Title: Washc2, WASH complex subunit 2 in Mus musculus (entries 1 to 173 of 346)

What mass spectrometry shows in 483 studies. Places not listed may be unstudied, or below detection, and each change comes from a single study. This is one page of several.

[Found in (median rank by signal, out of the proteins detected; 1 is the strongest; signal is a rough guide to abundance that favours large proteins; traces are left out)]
  E0771 cells: no. 280 of 6000 (1 study)
  dentate gyrus: no. 260 of 4700 (1 study)
  B16-F10 cells: no. 430 of 7400 (1 study)
  CGR8 cells: no. 460 of 6000 (1 study)
  ML-1 cells: no. 620 of 7000 (1 study)
  liver sinusoidal endothelial cells: no. 650 of 6500 (1 study)
  dorsal root ganglion macrophages: no. 390 of 1900 (1 study)
  KPK cells: no. 580 of 3700 (1 study)
  peritoneal exudate cells: no. 690 of 4700 (1 study)
  KP-1 cells: no. 680 of 3600 (1 study)
  embryo head: no. 980 of 7400 (1 study)
  renal proximal tubule cells: no. 530 of 2000 (1 study)
  liver endothelial cells: no. 790 of 4100 (1 study)
  skin fibroblasts: no. 920 of 5400 (1 study)
  MH22a cells: no. 1000 of 6300 (1 study)
  cortical neurons (Mus musculus with West Nile virus): no. 890 of 4800 (1 study)
  muscle: no. 800 of 3500 (1 study)
  pancreatic cancer cells: no. 1100 of 7100 (1 study)
  forebrain: no. 1200 of 7600 (1 study)
  gonadal white adipocytes: no. 1300 of 7600 (1 study)
  pericytes: no. 1100 of 5000 (1 study)
  B cells: no. 1200 of 6800 (2 studies, 1100 to 1400)
  peritoneal mast cells: no. 1000 of 4700 (1 study)
  iKras PDAC cells: no. 1200 of 5100 (1 study)
  podocytes: no. 1400 of 7400 (1 study)
  immortalized bone marrow-derived macrophages: no. 1100 of 4400 (5 studies, 1100 to 3000)
  bone marrow neutrophils: no. 1200 of 4200 (1 study)
  lung adenocarcinoma cells: no. 1300 of 5500 (1 study)
  fetal liver HSPCs: no. 1100 of 3800 (1 study)
  B16 cells: no. 1400 of 5600 (1 study)
  hepatoma cells: no. 1800 of 8600 (1 study)
  RAW264.7 cells (Mus musculus with Streptococcus suis): no. 1000 of 2800 (1 study)
  mammary xenograft tumor (Homo sapiens with Mus musculus): no. 1800 of 8100 (1 study)
  BV-2 cells: no. 1600 of 6000 (5 studies, 1300 to 3000)
  lung fibroblasts: no. 1800 of 7100 (1 study)
  thalamus: no. 2000 of 8800 (1 study)
  spinal cord stem cell cultures: no. 1500 of 4900 (1 study)
  pancreatic islets: no. 1800 of 7200 (4 studies, 1300 to 3900)
  colon epithelial cells: no. 1800 of 6800 (3 studies, 1600 to 2200)
  spleen B cells: no. 1700 of 5900 (2 studies, 1700 to 1800)
  CLU177 cells: no. 1500 of 4100 (1 study)
  cultured microglia: no. 1900 of 7000 (1 study)
  bone marrow-derived macrophages: no. 1600 of 5100 (11 studies, middle half 770 to 1900)
  alveolar macrophages: no. 1500 of 4000 (1 study)
  LM3 cells: no. 1700 of 5800 (1 study)
  aorta: no. 1600 of 4800 (1 study)
  mast cells: no. 1900 of 6600 (1 study)
  NIH-3T3 cells: no. 1700 of 5300 (6 studies, 720 to 3000)
  AML cells: no. 1800 of 5600 (1 study)
  blood progenitor cells: no. 2200 of 8300 (1 study)
  tenocytes: no. 1900 of 6200 (1 study)
  MutuDC cells: no. 1900 of 6400 (1 study)
  Neuro-2a cells: no. 2000 of 6900 (3 studies, 1500 to 2500)
  diaphragm: no. 1900 of 6100 (1 study)
  C2C12 cells: no. 1900 of 6100 (2 studies, 1700 to 2100)
  spermatocytes: no. 2100 of 7000 (1 study)
  Hoxb8-derived macrophages: no. 1800 of 5100 (2 studies, 1400 to 2200)
  granulosa cells: no. 1400 of 3200 (1 study)
  kidney abscess (Mus musculus with Staphylococcus aureus): no. 1200 of 2100 (1 study)
  kidney cortex: no. 1100 of 1800 (1 study)
  bone marrow pro/pre-B cells: no. 1700 of 4200 (1 study)
  embryonic fibroblasts: no. 2000 of 5900 (22 studies, middle half 1600 to 2800)
  peritoneal macrophages: no. 2100 of 6800 (1 study)
  microglia: no. 2000 of 6100 (8 studies, middle half 1800 to 2500)
  brain: no. 2000 of 5900 (30 studies, middle half 1800 to 2900)
  LLC cells: no. 1900 of 5500 (1 study)
  nucleus pulposus: no. 1700 of 4300 (1 study)
  Pfa1 cells: no. 1700 of 4100 (1 study)
  fibroblasts: no. 2100 of 6400 (2 studies, 2000 to 2300)
  macrophages: no. 2000 of 5500 (2 studies, 1400 to 2600)
  activated B cells: no. 2400 of 7800 (2 studies, 2100 to 2600)
  IMG microglial cells: no. 2400 of 7700 (2 studies, 2300 to 2400)
  prefrontal cortex: no. 2100 of 5600 (4 studies, 1900 to 3100)
  astrocytes: no. 2300 of 6800 (2 studies, 1600 to 3000)
  retina: no. 2100 of 5800 (3 studies, 1200 to 3400)
  late 1-cell embryo: no. 2000 of 5200 (2 studies, 1800 to 2200)
  glomerulus: no. 2200 of 6300 (3 studies, 2100 to 3500)
  MIN6 cells: no. 2500 of 8300 (1 study)
  bone marrow monocytes: no. 1800 of 4100 (1 study)
  3T3-L1 adipocytes: no. 1500 of 3000 (1 study)
  pluripotent stem cells: no. 2300 of 7000 (1 study)
  lens: no. 1600 of 3100 (2 studies, 1500 to 1600)
  Paneth cells: no. 1900 of 4600 (1 study)
  lymph node T cells: no. 2400 of 7000 (1 study)
  brain endothelial cells: no. 2100 of 5500 (3 studies, 430 to 3500)
  kidney medullary cells: no. 1800 of 4200 (1 study)
  hepatocytes: no. 2300 of 6600 (3 studies, 990 to 3300)
  immortalized macrophages: no. 2000 of 4900 (1 study)
  1-cell embryo: no. 1400 of 2500 (1 study)
  spermatogonia: no. 2200 of 5900 (2 studies, 1900 to 2500)
  olfactory bulb: no. 1700 of 3600 (1 study)
  embryonic stem cells: no. 2100 of 5200 (21 studies, middle half 1800 to 2400)
  cerebral cortex: no. 2400 of 6600 (9 studies, middle half 1900 to 3100)
  naive CD8+ T cells: no. 2000 of 4700 (2 studies, 1700 to 2300)
  spinal cord macrophages: no. 2700 of 8400 (1 study)
  bEnd.3 cells: no. 2100 of 5300 (2 studies, 2100 to 2200)
  cardiac endothelial cells: no. 1400 of 2100 (1 study)
  cerebellum: no. 2200 of 5500 (7 studies, 1400 to 3700)
  cortical neurons: no. 2300 of 6000 (5 studies, 810 to 3900)
  lung: no. 2300 of 6000 (16 studies, middle half 1600 to 3000)
  MPC3 cells: no. 1500 of 2500 (1 study)
  Paneth cells (Mus musculus with Salmonella enterica): no. 2000 of 4600 (1 study)
  Ba/F3 cells: no. 2200 of 5300 (2 studies, 1700 to 2700)
  glomerular endothelial cells: no. 1900 of 4000 (1 study)
  preMegE bone marrow progenitors: no. 2000 of 4200 (1 study)
  gonadal adipose tissue: no. 2400 of 6400 (1 study)
  small intestine: no. 2200 of 5200 (1 study)
  osteoclasts: no. 1800 of 3400 (1 study)
  primary hepatocytes: no. 2200 of 4900 (2 studies, 1500 to 2800)
  glomeruli: no. 3100 of 9700 (1 study)
  frontal cortex: no. 2000 of 4200 (1 study)
  corpus callosum: no. 2200 of 5100 (2 studies, 810 to 3700)
  heart left ventricle: no. 2200 of 5000 (3 studies, 2200 to 2600)
  pancreas: no. 2700 of 7400 (2 studies, 1900 to 3500)
  reprogrammed hepatocytes: no. 2000 of 3800 (1 study)
  blood myeloid cells: no. 2500 of 6000 (1 study)
  calvarial osteoblasts: no. 2200 of 4800 (1 study)
  BMA3.1A7 cells: no. 2400 of 5500 (1 study)
  abscess interface (Mus musculus with Staphylococcus aureus): no. 1500 of 2200 (1 study)
  late 2-cell embryo: no. 2300 of 5200 (2 studies, 2000 to 2600)
  bone marrow-derived dendritic cells: no. 1800 of 3200 (1 study)
  bone marrow inflammatory monocytes: no. 2700 of 6700 (1 study)
  spleen: no. 2800 of 7400 (8 studies, middle half 1100 to 3700)
  MII oocytes: no. 2400 of 5200 (2 studies, 2300 to 2400)
  T cells: no. 2700 of 6800 (2 studies, 2400 to 3000)
  liver: no. 2400 of 5300 (60 studies, middle half 1600 to 3000)
  RAW264.7 cells: no. 2400 of 5100 (4 studies, 230 to 3700)
  marginal zone B cells: no. 2400 of 4900 (1 study)
  splenic marginal zone B cells: no. 2400 of 4900 (1 study)
  neural stem cells: no. 2200 of 4000 (3 studies, 2100 to 5100)
  spleen T cells: no. 2000 of 3300 (1 study)
  induced regulatory T cells: no. 2100 of 3800 (1 study)
  dorsal root ganglion: no. 3100 of 7900 (3 studies, 1500 to 3700)
  muscle stem cells: no. 2900 of 6900 (1 study)
  sciatic nerve: no. 2600 of 5500 (6 studies, 1200 to 3500)
  full-grown oocytes: no. 2000 of 3200 (2 studies, 1400 to 2600)
  subcutaneous white adipose tissue: no. 2800 of 6100 (3 studies, 2200 to 3400)
  CD8+ T cells: no. 2900 of 6800 (10 studies, middle half 2700 to 3400)
  heart: no. 2400 of 4600 (6 studies, 1100 to 3300)
  oocytes: no. 2200 of 3800 (4 studies, 1200 to 3300)
  hypothalamus: no. 2800 of 6200 (6 studies, 1300 to 3400)
  epididymal white adipose tissue: no. 2800 of 6200 (3 studies, 1900 to 3200)
  lung neutrophils: no. 2300 of 4000 (2 studies, 2200 to 2400)
  preCFU-E bone marrow progenitors: no. 2400 of 4400 (1 study)
  morula: no. 2400 of 4300 (2 studies, 2100 to 2700)
  activated splenocytes: no. 2600 of 5000 (1 study)
  Th2 cells: no. 3200 of 7200 (2 studies, 3100 to 3200)
  striatum: no. 2800 of 5400 (6 studies, 1900 to 3800)
  GT1-7 cells: no. 2300 of 3700 (1 study)
  large intestine: no. 3200 of 7300 (1 study)
  cytotoxic T cells: no. 3000 of 6600 (5 studies, 2600 to 3700)
  brown adipose tissue: no. 2900 of 6000 (3 studies, 2800 to 4600)
  cultured hippocampal neurons: no. 2500 of 4400 (1 study)
  neural retina: no. 2800 of 5300 (1 study)
  Th17 cells: no. 3000 of 6000 (1 study)
  hippocampus: no. 2800 of 5300 (20 studies, middle half 2200 to 3100)
  mini-oocytes: no. 3000 of 6000 (1 study)
  γδT17 cells: no. 3000 of 6100 (1 study)
  preosteoclasts: no. 2800 of 5600 (1 study)
  cortical GFP-negative cells: no. 2400 of 3900 (2 studies, 2200 to 2700)
  kidney: no. 2900 of 5800 (16 studies, middle half 1700 to 3500)
  blastocyst: no. 2600 of 4400 (3 studies, 2100 to 2600)
  activated CD4+ T cells: no. 2600 of 4600 (2 studies, 2400 to 2800)
  Hepa 1-6 cells: no. 3400 of 7800 (1 study)
  mIMCD-3 cells: no. 2800 of 5100 (2 studies, 1900 to 3600)
  AML12 cells: no. 2500 of 4100 (3 studies, 1800 to 3800)
  spinal cord neural stem cells: no. 2900 of 5400 (1 study)
  splenic red pulp macrophages: no. 3200 of 6400 (1 study)
  cancer-associated fibroblasts: no. 3000 of 5500 (1 study)
  somites: no. 3500 of 7500 (1 study)
  left ventricle: no. 2900 of 5100 (2 studies)
  NCU10K cells: no. 2400 of 3600 (1 study)
  lung tumor: no. 2900 of 5000 (2 studies, 2800 to 2900)